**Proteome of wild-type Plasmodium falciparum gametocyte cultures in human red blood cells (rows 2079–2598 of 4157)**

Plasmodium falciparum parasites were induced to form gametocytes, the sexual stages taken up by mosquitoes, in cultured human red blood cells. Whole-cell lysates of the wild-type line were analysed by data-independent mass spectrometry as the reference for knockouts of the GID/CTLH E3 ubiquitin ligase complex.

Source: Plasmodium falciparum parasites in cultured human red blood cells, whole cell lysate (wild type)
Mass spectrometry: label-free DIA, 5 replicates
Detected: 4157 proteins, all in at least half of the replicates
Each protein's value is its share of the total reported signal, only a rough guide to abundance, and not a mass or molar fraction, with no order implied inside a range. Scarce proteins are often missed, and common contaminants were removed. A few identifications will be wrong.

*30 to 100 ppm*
ABCB6 – ABC transporter ATM1
AK2 – Adenylate kinase 2
AKLP2 – Inactive adenylate kinase
APE1 – DNA-(apurinic or apyrimidinic site) endonuclease
Clp – Chaperone protein ClpM
CRK2 – Cyclin-dependent kinase 2 homolog
DPAP1 – Dipeptidyl aminopeptidase 1
FP2A – Falcipain-2a
FVRT1 – Divalent metal transporter 1
GMPS – GMP synthase [glutamine-hydrolyzing]
LSM8 – U6 snRNA-associated Sm-like protein LSm8
LytB – 4-hydroxy-3-methylbut-2-enyl diphosphate reductase, apicoplast
MAL13P1.304 – Uncharacterized protein MAL13P1.304
MAL3P6.3 – Probable inorganic pyrophosphatase
MAL8P1.31 – Anamorsin homolog
MED6 – Mediator of RNA polymerase II transcription subunit 6
PDEbeta – Dual 3',5'-cyclic-AMP and -GMP phosphodiesterase beta
PF12 – Merozoite surface protein P12
PF14_0045 – Uncharacterized protein PF3D7_1404800
PF3D7_0103100 – Vacuolar protein sorting-associated protein 51 homolog
PF3D7_0103300 – RING-type domain-containing protein
PF3D7_0104500 – Uncharacterized protein
PF3D7_0104700 – Major facilitator superfamily-related transporter, putative
PF3D7_0106500 – Uncharacterized protein
PF3D7_0106900 – 2-C-methyl-D-erythritol 4-phosphate cytidylyltransferase, putative
PF3D7_0107800 – Double-strand break repair protein MRE11
PF3D7_0108500 – ELM2 domain-containing protein
PF3D7_0110000 – Uncharacterized protein
PF3D7_0201500 – Exported protein (Hyp9)
PF3D7_0204000 – Condensin-2 complex subunit H2, putative
PF3D7_0204400 – Dynein light chain
PF3D7_0205500 – DNA-directed RNA polymerase II 16 kDa subunit, putative
PF3D7_0206000 – DNA repair protein RAD2, putative
PF3D7_0207100 – Uncharacterized protein PF3D7_0207100
PF3D7_0208200 – KRR1 small subunit processome component
PF3D7_0208300 – Uncharacterized protein
PF3D7_0208700.1 – RNA polymerase Rpb7-like N-terminal domain-containing protein
PF3D7_0209100 – Patatin-like phospholipase, putative
PF3D7_0210300 – Monocarboxylate transporter, putative
PF3D7_0212200 – Ribosomal protein L12, mitochondrial, putative
PF3D7_0212800 – Multidrug efflux pump, putative
PF3D7_0213300 – Uncharacterized protein
PF3D7_0213600 – Uncharacterized protein
PF3D7_0215200 – Uncharacterized protein
PF3D7_0215600 – Uncharacterized protein
PF3D7_0217300 – AP complex subunit sigma
PF3D7_0218600 – Patatin-like phospholipase, putative
PF3D7_0220200 – Uncharacterized protein
PF3D7_0301600 – Uncharacterized protein
PF3D7_0303300 – DNA-directed RNA polymerases I, II, and III subunit RPABC2, putative
PF3D7_0304300 – Uncharacterized protein
PF3D7_0306100 – Uncharacterized protein
PF3D7_0308500 – Activator of Hsp90 ATPase, putative
PF3D7_0310400 – TVN-junction protein 1
PF3D7_0310900 – Uncharacterized protein
PF3D7_0311000 – Uncharacterized protein
PF3D7_0313000 – Uncharacterized protein
PF3D7_0314300 – Derlin
PF3D7_0315700 – Uncharacterized protein
PF3D7_0317900 – BIR protein
PF3D7_0319100 – E3 ubiquitin-protein ligase RBX1, putative
PF3D7_0319400 – Kinesin-8, putative
PF3D7_0319800 – Uncharacterized protein
PF3D7_0321600 – ATP-dependent RNA helicase DDX42, putative
PF3D7_0321800 – WD repeat-containing protein, putative
PF3D7_0321900 – Cyclic amine resistance locus protein
PF3D7_0322100 – Polynucleotide 5'-triphosphatase
PF3D7_0322200 – Uncharacterized protein
PF3D7_0323500 – Survival motor neuron-like protein
PF3D7_0403500 – Ubiquitin specific protease, putative
PF3D7_0403900 – SET domain protein, putative
PF3D7_0404300 – RanBD1 domain-containing protein
PF3D7_0404800 – Uncharacterized protein
PF3D7_0405900 – Apical sushi protein
PF3D7_0408400 – Uncharacterized protein
PF3D7_0410300 – Protein phosphatase PPM1, putative
PF3D7_0415500 – Nuclear cap-binding protein subunit 2
PF3D7_0416500 – Repressor of RNA polymerase III transcription MAF1
PF3D7_0416700 – CDGSH iron-sulfur domain-containing protein, putative
PF3D7_0417600 – Uncharacterized protein
PF3D7_0417800 – Cdc2-related protein kinase 1
PF3D7_0418000 – Uncharacterized protein
PF3D7_0419000 – Uncharacterized protein
PF3D7_0420400 – Ribosome-recycling factor
PF3D7_0422800 – Serpentine receptor, putative
PF3D7_0423100 – AP complex subunit sigma
PF3D7_0424500 – Serine/threonine protein kinase, FIKK family
PF3D7_0503500 – Protein kinase, putative
PF3D7_0504000 – Cation transporting P-ATPase
PF3D7_0506500 – Uncharacterized protein
PF3D7_0509300 – Uncharacterized protein
PF3D7_0510000 – Uncharacterized protein
PF3D7_0510200 – Peptidyl-prolyl cis-trans isomerase
PF3D7_0512200 – Glutathione synthetase
PF3D7_0513500 – Mitochondrial import inner membrane translocase subunit TIM16, putative
PF3D7_0514100 – DNA helicase
PF3D7_0515100 – Rhomboid protease ROM9
PF3D7_0516000 – RAP protein, putative
PF3D7_0516100 – Cation-transporting ATPase
PF3D7_0517500 – UTP--glucose-1-phosphate uridylyltransferase, putative
PF3D7_0519900 – Uncharacterized protein
PF3D7_0520100 – Protein phosphatase PPM9, putative
PF3D7_0521100 – Uncharacterized protein
PF3D7_0523500 – Dynein light chain Tctex-type, putative
PF3D7_0523900 – MerC domain-containing protein, putative
PF3D7_0524800 – Ubiquitin fusion degradation protein 1, putative
PF3D7_0527200 – Ubiquitin carboxyl-terminal hydrolase
PF3D7_0528800 – Nucleolar preribosomal GTPase, putative
PF3D7_0529300 – Apicoplast TIC22 protein
PF3D7_0529500 – Cell cycle regulator protein, putative
PF3D7_0530600 – XAP-5 DNA binding protein, putative
PF3D7_0531400 – G-patch domain-containing protein
PF3D7_0601500 – PRESAN domain-containing protein
PF3D7_0604300 – Uncharacterized protein
PF3D7_0604900 – Uncharacterized protein
PF3D7_0606900 – Glutaredoxin-like protein
PF3D7_0608900 – Uncharacterized protein
PF3D7_0611600 – Basal complex transmembrane protein 1
PF3D7_0613300 – Rhoptry protein ROP14
PF3D7_0614200 – Cytosolic Fe-S cluster assembly factor NAR1, putative
PF3D7_0615000 – Uncharacterized protein
PF3D7_0615400 – Ribonuclease, putative
PF3D7_0615500 – Cdc2-related protein kinase 5
PF3D7_0615600 – Zinc finger protein, putative
PF3D7_0616000 – Pyridoxal kinase
PF3D7_0619500 – Acyl-CoA synthetase
PF3D7_0621300 – mRNA-binding protein PUF3
PF3D7_0622100 – Uncharacterized protein
PF3D7_0624200 – SURP motif domain-containing protein
PF3D7_0624400 – Uncharacterized protein
PF3D7_0625600 – Poly(A) polymerase
PF3D7_0627400 – Mitochondrial import inner membrane translocase subunit TIM22
PF3D7_0627800 – Acetyl-CoA synthetase, putative
PF3D7_0628600 – DNA methyltransferase 1-associated protein 1, putative
PF3D7_0629300 – Phospholipase, putative
PF3D7_0630500 – Ribosome biogenesis protein YTM1, putative
PF3D7_0630800 – TPH domain-containing protein, putative
PF3D7_0630900 – ATP-dependent RNA helicase HAS1
PF3D7_0702600 – Chitinase, truncated
PF3D7_0703100 – Cytosolic iron-sulfur assembly component 2, putative
PF3D7_0704000 – Uncharacterized protein
PF3D7_0704700 – Phosphopantetheine adenylyltransferase, putative
PF3D7_0706700 – DNA mismatch repair protein MSH2, putative
PF3D7_0707500 – Uncharacterized protein
PF3D7_0711200 – Uncharacterized protein
PF3D7_0711300 – Uncharacterized protein
PF3D7_0714500 – Transcription elongation factor s-II, putative
PF3D7_0715200 – Uncharacterized protein
PF3D7_0716100 – Protein SDA1, putative
PF3D7_0717300 – Transcription initiation factor IIE subunit alpha, putative
PF3D7_0717600 – Uncharacterized protein
PF3D7_0718700 – Uncharacterized protein
PF3D7_0718800 – Uncharacterized protein
PF3D7_0719300 – Actin-related protein, putative
PF3D7_0722500 – Pre-mRNA-splicing factor CWC15, putative
PF3D7_0722900 – Uncharacterized protein
PF3D7_0724000 – Rab GTPase activator and protein kinase, putative
PF3D7_0725300 – WD repeat-containing protein
PF3D7_0725400 – Uncharacterized protein
PF3D7_0728400.1 – FAD assembly factor SdhE
PF3D7_0801700 – Sentrin-specific protease 2, putative
PF3D7_0802300 – Periodic tryptophan protein 2, putative
PF3D7_0802400 – Cyclin N-terminal domain-containing protein
PF3D7_0803100 – U3 small nucleolar RNA-associated protein 14, putative
PF3D7_0804000 – Cactin homolog, putative
PF3D7_0806500 – DnaJ protein, putative
PF3D7_0807900 – Tyrosine--tRNA ligase
PF3D7_0808100 – AP-3 complex subunit delta, putative
PF3D7_0809900 – JmjC domain-containing protein, putative
PF3D7_0811100 – Mitochondrial carrier protein, putative
PF3D7_0812100 – Proteasome activator complex subunit 4, putative
PF3D7_0812600 – Ubiquitin-conjugating enzyme E2, putative
PF3D7_0812900 – Uncharacterized protein
PF3D7_0815700 – Ubiquitin
PF3D7_0816000 – Ribosome assembly protein RRB1, putative
PF3D7_0816300 – Generative cell specific-1/HAP2 domain-containing protein
PF3D7_0818800 – U3 small nucleolar ribonucleoprotein protein IMP4, putative
PF3D7_0819800 – TPR_REGION domain-containing protein
PF3D7_0821200 – Uncharacterized protein
PF3D7_0822100 – Mediator of RNA polymerase II transcription subunit 7
PF3D7_0824900 – Uncharacterized protein
PF3D7_0825100 – Ankyrin-repeat protein, putative
PF3D7_0825500 – Protein KRI1, putative
PF3D7_0826900 – Uncharacterized protein
PF3D7_0828300 – Uncharacterized protein
PF3D7_0828500 – eIF-2B GDP-GTP exchange factor subunit alpha
PF3D7_0829000 – CCAAT-box DNA binding protein subunit B
PF3D7_0903000 – Transmembrane protein
PF3D7_0903600.1 – Uncharacterized protein
PF3D7_0904500 – Prefoldin subunit 4
PF3D7_0905800 – TFIIS N-terminal domain-containing protein
PF3D7_0906200 – Uncharacterized protein
PF3D7_0907200 – GTPase-activating protein, putative
PF3D7_0907300 – Prefoldin-like protein, putative
PF3D7_0909000 – START domain-containing protein
PF3D7_0909900 – Helicase SKI2W, putative
PF3D7_0913300 – NAD(+) kinase
PF3D7_0913400 – EFP domain-containing protein
PF3D7_0913600 – Uncharacterized protein
PF3D7_0916000 – Major facilitator superfamily domain-containing protein, putative
PF3D7_0917000 – Merozoite organizing protein
PF3D7_0917800 – Uncharacterized protein
PF3D7_0918600 – ATP-dependent DNA helicase Q1
PF3D7_0918900 – Gamma-ECS
PF3D7_0920100 – Chaperone, putative
PF3D7_0920900 – U4/U6 snRNA-associated-splicing factor, putative
PF3D7_0921200 – Uncharacterized protein
PF3D7_0921600 – Tetratricopeptide repeat protein, putative
PF3D7_0921800 – Ribosome production factor 1, putative
PF3D7_0922700 – Pre-mRNA-splicing factor 18
PF3D7_0924100 – Uncharacterized protein
PF3D7_0926200 – Uncharacterized protein
PF3D7_0926500 – Tetratricopeptide repeat protein, putative
PF3D7_0927400 – Uncharacterized protein
PF3D7_0927900 – Phosphatidylserine decarboxylase proenzyme
PF3D7_0929900 – Uncharacterized protein
PF3D7_0930800 – Uncharacterized protein
PF3D7_0932800 – Importin alpha re-exporter, putative
PF3D7_0932900 – Uncharacterized protein
PF3D7_0935500 – Plasmodium RESA N-terminal domain-containing protein
PF3D7_0936200 – Plasmodium RESA N-terminal domain-containing protein
PF3D7_1001800 – PRESAN domain-containing protein
PF3D7_1002700 – Uncharacterized protein
PF3D7_1003400 – Uncharacterized protein
PF3D7_1004800 – ADP/ATP carrier protein, putative
PF3D7_1005700 – Peptidase, putative
PF3D7_1005900 – UOS2 protein
PF3D7_1006600 – Phosducin-like protein 3, putative
PF3D7_1009900 – Heptatricopeptide repeat-containing protein, putative
PF3D7_1010100 – PI31 domain-containing protein, putative
PF3D7_1010200 – DNA2/NAM7 helicase, putative
PF3D7_1013100 – U3 small nucleolar RNA-associated protein 13, putative
PF3D7_1014100 – Merozoite surface protein MSA180
PF3D7_1014200 – Male gamete fusion factor HAP2, putative
PF3D7_1015200.1 – Cysteinyl-tRNA synthetase
PF3D7_1016200 – Rab3 GTPase-activating protein non-catalytic subunit, putative
PF3D7_1016500 – PRESAN domain-containing protein
PF3D7_1016800 – PRESAN domain-containing protein
PF3D7_1017400 – Phosphomannomutase
PF3D7_1019500.1 – Uncharacterized protein
PF3D7_1019600 – PH domain-containing protein
PF3D7_1019700 – Uncharacterized protein
PF3D7_1020000 – RNA-binding protein 34, putative
PF3D7_1020100 – Dynein light chain roadblock
PF3D7_1021300 – Apicoplast integral membrane protein, putative
PF3D7_1022600 – Kelch protein K10
PF3D7_1023000 – Uncharacterized protein
PF3D7_1025200 – ATP synthase mitochondrial F1 complex assembly factor 2, putative
PF3D7_1025500 – Dynein_C domain-containing protein
PF3D7_1025900 – Uncharacterized protein
PF3D7_1026000 – Uncharacterized protein
PF3D7_1028100 – Protoporphyrinogen oxidase
PF3D7_1028500 – Partial CSTF domain-containing protein, putative
PF3D7_1029200 – WD repeat-containing protein, putative
PF3D7_1030200 – Claudin-like apicomplexan microneme protein, putative
PF3D7_1030900 – Ookinete surface protein P28
PF3D7_1032400 – Phosphatidylinositol N-acetylglucosaminyltransferase subunit A, putative
PF3D7_1033300 – Uncharacterized protein
PF3D7_1033400 – Haloacid dehalogenase-like hydrolase
PF3D7_1033500 – WD repeat-containing protein 70, putative
PF3D7_1034800 – Uncharacterized protein
PF3D7_1035300 – Glutamate-rich protein GLURP
PF3D7_1035900 – PUM-HD domain-containing protein
PF3D7_1037600 – DNA helicase
PF3D7_1037700 – Enhancer of rudimentary homolog
PF3D7_1038600 – Uncharacterized protein
PF3D7_1104700.1 – DNA-directed RNA polymerase III subunit RPC8, putative
PF3D7_1106200 – Uncharacterized protein
PF3D7_1106700 – DNA replication ATP-dependent helicase/nuclease DNA2, putative
PF3D7_1107800 – AP2 domain transcription factor, putative
PF3D7_1107900 – Mechanosensitive ion channel protein, putative
PF3D7_1110900 – ES2 protein, putative
PF3D7_1111000 – tRNA m5C-methyltransferase, putative
PF3D7_1111500 – Acylphosphatase
PF3D7_1114700 – Non-specific serine/threonine protein kinase
PF3D7_1116300 – Peptidyl-prolyl cis-trans isomerase
PF3D7_1117900 – Uncharacterized protein
PF3D7_1118600 – Histone acetyltransferase
PF3D7_1118800 – Actin-related protein 2/3 complex subunit 1, putative
PF3D7_1118900 – Uncharacterized protein
PF3D7_1119200 – DUF1764 domain-containing protein
PF3D7_1120400 – Alpha/beta hydrolase fold domain containing protein, putative
PF3D7_1120900 – Heat shock factor-binding protein 1
PF3D7_1121200 – Uncharacterized protein
PF3D7_1121500 – Uncharacterized protein
PF3D7_1122600 – CFAP65-like ninth Ig-like domain-containing protein
PF3D7_1122700 – Uncharacterized protein
PF3D7_1123000 – SANT domain-containing protein
PF3D7_1123200 – Leucine-rich repeat protein
PF3D7_1123300 – RING zinc finger protein, putative
PF3D7_1123400 – Translation elongation factor EF-1, subunit alpha, putative
PF3D7_1124200 – Thioredoxin-like protein, putative
PF3D7_1127700 – Uncharacterized protein
PF3D7_1129800 – Uncharacterized protein
PF3D7_1130800 – Armadillo repeat protein PF16, putative
PF3D7_1131100 – Serpentine receptor, putative
PF3D7_1133200 – Erythrocyte membrane protein pfemp3
PF3D7_1133800 – RNA (Uracil-5-)methyltransferase, putative
PF3D7_1134300 – Uncharacterized protein
PF3D7_1135100 – Protein phosphatase PPM8, putative
PF3D7_1135600 – Condensin-2 complex subunit D3, putative
PF3D7_1136600 – Uncharacterized protein
PF3D7_1138000 – Sox C-terminal domain-containing protein
PF3D7_1139100 – RNA-binding protein, putative
PF3D7_1141000 – Uncharacterized protein
PF3D7_1142400 – Coproporphyrinogen oxidase
PF3D7_1143200 – DnaJ protein, putative
PF3D7_1143300 – DNA-directed RNA polymerases I and III subunit RPAC1, putative
PF3D7_1143600 – Uncharacterized protein
PF3D7_1144500 – SUMO-activating enzyme subunit 1
PF3D7_1145800 – DNA-directed RNA polymerase III subunit RPC3
PF3D7_1148000 – Serine/threonine protein kinase, putative
PF3D7_1149400 – Uncharacterized protein
PF3D7_1201100 – RESA-like protein with PHIST and DnaJ domains
PF3D7_1201700 – Uncharacterized protein
PF3D7_1202300 – Dynein heavy chain, putative
PF3D7_1202700 – AATF leucine zipper-containing domain-containing protein
PF3D7_1203300 – TBCC domain-containing protein, putative
PF3D7_1205100 – O-phosphoseryl-tRNA(Sec) selenium transferase
PF3D7_1205300 – Plasmodium RESA N-terminal domain-containing protein
PF3D7_1205800 – High mobility group protein B3, putative
PF3D7_1206700 – Eukaryotic translation initiation factor 5, putative
PF3D7_1206800 – Uncharacterized protein
PF3D7_1208100 – U3 small nucleolar RNA-associated protein 20 domain-containing protein
PF3D7_1208400 – Amino acid transporter, putative
PF3D7_1208800 – Zinc finger protein, putative
PF3D7_1211300 – DNA helicase
PF3D7_1212300 – WD repeat-containing protein, putative
PF3D7_1212600.1 – SND2 domain-containing protein, putative
PF3D7_1213200 – Mediator of RNA polymerase II transcription subunit 18, putative
PF3D7_1214000 – Uncharacterized protein
PF3D7_1214700 – ABM domain-containing protein
PF3D7_1215700 – Uncharacterized protein
PF3D7_1216400 – Uncharacterized protein
PF3D7_1217900 – PPPDE peptidase domain-containing protein, putative
PF3D7_1218600 – Arginyl-tRNA synthetase
PF3D7_1221000 – Histone-lysine N-methyltransferase, H3 lysine-4 specific
PF3D7_1221600 – Protein TSSC1, putative
PF3D7_1224500 – Histone chaperone ASF1, putative
PF3D7_1228300 – NIMA related kinase 1
PF3D7_1230100 – Thioredoxin-like associated protein 1, putative
PF3D7_1230600 – Sun-family protein, putative
PF3D7_1231400 – Amino acid transporter, putative
PF3D7_1231500 – Mitosis protein dim1, putative
PF3D7_1231900 – WD repeat-containing protein, putative
PF3D7_1234100 – Bromodomain protein, putative
PF3D7_1237600 – Periodic tryptophan protein 1, putative
PF3D7_1237800 – Ubiquitin-like modifier HUB1, putative
PF3D7_1238700 – BTB/POZ domain-containing protein, putative
PF3D7_1240000 – 3-hydroxyisobutyryl-CoA hydrolase, mitochondrial
PF3D7_1241500 – Uncharacterized protein
PF3D7_1241800 – ATP-dependent RNA helicase DBP9, putative
PF3D7_1242000 – Sulfhydryl oxidase
PF3D7_1242400 – GAS8-like protein, putative
PF3D7_1243800 – WD repeat-containing protein 82, putative
PF3D7_1244100 – N-alpha-acetyltransferase 15, NatA auxiliary subunit, putative
PF3D7_1244200 – General transcription factor IIH subunit 4
PF3D7_1244600 – ADP-ribosylation factor GTPase-activating protein
PF3D7_1246000 – Uncharacterized protein
PF3D7_1247800 – Cathepsin J
PF3D7_1249400 – Uncharacterized protein
PF3D7_1250700 – Transcription initiation factor IIA subunit 2, putative
PF3D7_1251500 – ATP-dependent RNA helicase DRS1, putative
PF3D7_1252300 – Uncharacterized protein
PF3D7_1252700 – PRESAN domain-containing protein
PF3D7_1253000 – Gametocyte erythrocyte cytosolic protein
PF3D7_1302200 – Early transcribed membrane protein 13
PF3D7_1302900 – Uncharacterized protein
PF3D7_1306800 – RED-like protein, putative
PF3D7_1307000 – Exosome complex component RRP40, putative
PF3D7_1308700 – Uncharacterized protein
PF3D7_1309200 – Protein phosphatase PPM6, putative
PF3D7_1312700 – Uncharacterized protein
PF3D7_1313800 – Uncharacterized protein
PF3D7_1314400 – Uncharacterized protein
PF3D7_1315400 – Zinc finger (CCCH type) protein, putative
PF3D7_1315900 – Exportin-T
PF3D7_1316600 – Choline-phosphate cytidylyltransferase
PF3D7_1317300 – RRM domain-containing protein
PF3D7_1318300 – Uncharacterized protein
PF3D7_1319100 – Ubiquitin carboxyl-terminal hydrolase MINDY, putative
PF3D7_1319200 – Uncharacterized protein
PF3D7_1319600 – ACDC domain-containing protein, putative
PF3D7_1321400 – Palmitoyltransferase
PF3D7_1322300 – BRCT domain-containing protein
PF3D7_1324400 – PRELI domain-containing protein, putative
PF3D7_1324700 – SNARE protein, putative
PF3D7_1326100 – WD repeat-containing protein, putative
PF3D7_1326400 – Translation initiation factor eIF-2B subunit gamma, putative
PF3D7_1326700 – Uncharacterized protein
PF3D7_1329600 – Uncharacterized protein
PF3D7_1330300 – DnaJ protein, putative
PF3D7_1332700 – ATP-dependent RNA helicase DBP8, putative
PF3D7_1333200 – Ubiquitin-activating enzyme
PF3D7_1333600 – U3 small nucleolar RNA-associated protein 4, putative
PF3D7_1333700 – Histone H3-like centromeric protein CSE4
PF3D7_1334200 – Chaperone binding protein, putative
PF3D7_1334600 – MSP7-like protein
PF3D7_1334800 – MSP7-like protein
PF3D7_1335700 – Conserved oligomeric Golgi complex subunit 3, putative
PF3D7_1336800 – Nuclear movement protein, putative
PF3D7_1337000 – Mitochondrial intermediate peptidase, putative
PF3D7_1337200 – 1-deoxy-D-xylulose-5-phosphate synthase
PF3D7_1338500 – Uncharacterized protein
PF3D7_1338700 – Uncharacterized protein
PF3D7_1338900 – Serine/threonine protein kinase, putative
PF3D7_1341700 – Uncharacterized protein
PF3D7_1342700 – DNA-directed RNA polymerases I, II, and III subunit RPABC4, putative
PF3D7_1343400 – DNA repair protein RAD5, putative
PF3D7_1345200 – Rhomboid protease ROM6, putative
PF3D7_1346500 – Uncharacterized protein
PF3D7_1347000 – WD repeat-containing protein 92, putative
PF3D7_1349100 – Nucleoside diphosphate hydrolase, putative
PF3D7_1349300 – Tyrosine kinase-like protein
PF3D7_1351800.1 – Glutaredoxin domain-containing protein
PF3D7_1354000 – Uncharacterized protein
PF3D7_1354300 – Putative rRNA methyltransferase
PF3D7_1356300 – E2 ubiquitin-conjugating enzyme
PF3D7_1356400 – Phosphatase 2A regulatory subunit-related protein, putative
PF3D7_1356600 – Regulator of chromosome condensation, putative
PF3D7_1357300 – Dynein light chain
PF3D7_1359000 – Uncharacterized protein
PF3D7_1359300 – Exosome complex exonuclease RRP44
PF3D7_1359500 – Uncharacterized protein
PF3D7_1359900 – Uncharacterized protein
PF3D7_1360400 – Uncharacterized protein
PF3D7_1363100 – Uncharacterized protein
PF3D7_1363600 – Uncharacterized protein
PF3D7_1364500 – Exosome complex component RRP45, putative
PF3D7_1366500 – Nucleoside diphosphate kinase
PF3D7_1372000 – PRESAN domain-containing protein
PF3D7_1403400 – NYD-SP28_assoc domain-containing protein
PF3D7_1403500 – Dynein light chain, putative
PF3D7_1405100 – GTPase-activating protein, putative
PF3D7_1405300 – DNA-directed primase/polymerase protein
PF3D7_1405800 – Ribosome biogenesis protein BOP1 homolog
PF3D7_1409300 – DNA damage-inducible protein 1, putative
PF3D7_1411200 – RHOMBOID-like protein
PF3D7_1412000 – p1/s1 nuclease, putative
PF3D7_1412400 – PIPK domain-containing protein
PF3D7_1412900.1 – Ubiquitin-conjugating enzyme E2, putative
PF3D7_1413300 – Uncharacterized protein
PF3D7_1414100 – Zinc finger protein, putative
PF3D7_1416300 – N-acyl-phosphatidylethanolamine-hydrolyzing phospholipase D, putative
PF3D7_1419000 – FHA domain-containing protein
PF3D7_1419900 – Cleavage and polyadenylation specificity factor subunit 4, putative
PF3D7_1420100 – OHA domain-containing protein
PF3D7_1420400 – Diadenosine tetraphosphate synthetase
PF3D7_1421400 – DNA-directed RNA polymerase III subunit RPC6
PF3D7_1421500 – Mitochondrial import inner membrane translocase subunit TIM8, putative
PF3D7_1422300 – DnaJ protein, putative
PF3D7_1423200 – Peptidyl-prolyl cis-trans isomerase
PF3D7_1425600 – Zinc finger protein, putative
PF3D7_1425800 – Uncharacterized protein
PF3D7_1426200 – Protein arginine N-methyltransferase 1
PF3D7_1426800 – Uncharacterized protein
PF3D7_1428000 – Uncharacterized protein
PF3D7_1428500 – Protein kinase, putative
PF3D7_1428900 – Uncharacterized protein
PF3D7_1429700 – Mitochondrial ribosomal protein L15, putative
PF3D7_1430500 – Arp2/3 complex 34 kDa subunit
PF3D7_1432300 – Importin N-terminal domain-containing protein
PF3D7_1432500 – RNA methyltransferase, putative
PF3D7_1432700 – Protein-L-isoaspartate(D-aspartate) O-methyltransferase, putative
PF3D7_1433100 – HID1 domain-containing protein, putative
PF3D7_1433200 – Uncharacterized protein
PF3D7_1433300 – Chromatin assembly factor 1 P55 subunit, putative
PF3D7_1434600 – Methionine aminopeptidase 2
PF3D7_1436400 – Uncharacterized protein
PF3D7_1441500 – Uncharacterized protein
PF3D7_1441700 – Mitochondrial inner membrane protease ATP23, putative
PF3D7_1443000 – Serine/threonine protein kinase
PF3D7_1444200 – Calmodulin-like protein
PF3D7_1447200 – Transcription initiation factor IIF subunit alpha
PF3D7_1450200 – Uncharacterized protein
PF3D7_1450400 – Zinc finger protein, putative
PF3D7_1450700 – cwf21 domain-containing protein
PF3D7_1451900 – Ribosome biogenesis protein TSR1, putative
PF3D7_1452200 – Aminomethyltransferase, putative
PF3D7_1453100 – Dynactin subunit 4, putative
PF3D7_1453900 – Uncharacterized protein
PF3D7_1455700 – Asparagine-rich protein
PF3D7_1455900 – Polyprenol reductase
PF3D7_1457500 – Vacuolar protein sorting-associated protein 4
PF3D7_1457600 – Uncharacterized protein
PF3D7_1457900 – Uncharacterized protein
PF3D7_1458500 – Spindle assembly abnormal protein 4, putative
PF3D7_1458700 – Exonuclease V, mitochondrial, putative
PF3D7_1459000 – ATP-dependent RNA helicase DBP5
PF3D7_1459100 – GTP-binding protein, putative
PF3D7_1460200 – Uncharacterized protein
PF3D7_1461200 – U3 small nucleolar ribonucleoprotein protein IMP3, putative
PF3D7_1461900 – Valyl-tRNA synthetase
PF3D7_1462500 – CH_2 domain-containing protein
PF3D7_1463400 – DNA-directed RNA polymerase III subunit RPC4, putative
PF3D7_1463500 – Fam-a protein
PF3D7_1463900 – EF-hand calcium-binding domain-containing protein, putative
PF3D7_1469200 – Shewanella-like protein phosphatase 1, putative
PF3D7_1469400 – Nucleoside transporter 3, putative
PF3D7_1469800 – Uncharacterized protein
PF3D7_1470200 – Uncharacterized protein
PF3D7_1470700 – Asparagine-rich protein
PF3D7_1471000 – RNA 3'-terminal phosphate cyclase-like protein, putative
PF3D7_1471900 – Calpain catalytic domain-containing protein
PF3D7_1472300 – Intimal thickness related receptor IRP domain-containing protein
PF3D7_1472800 – HSP20-like chaperone, putative
PF3D7_1475400 – Cysteine repeat modular protein 4
PF3D7_1477500 – PRESAN domain-containing protein
PF3D7_MIT02100 – Cytochrome c oxidase subunit 1
PF41 – Merozoite surface protein P41
PFE0570w – MATH and LRR domain-containing protein PFE0570w
PFI0700c – tRNA (guanine(37)-N(1))-methyltransferase
PMRT1 – Plasma membrane resident transporter 1
RBM22 – Pre-mRNA-splicing factor RBM22 homolog
SERA6 – Serine-repeat antigen protein 6
SUB1 – Subtilisin-like protease 1
tlp1 – Thioredoxin-like protein
TMK – Thymidylate kinase
TPI – Triosephosphate isomerase
TRXR – Thioredoxin reductase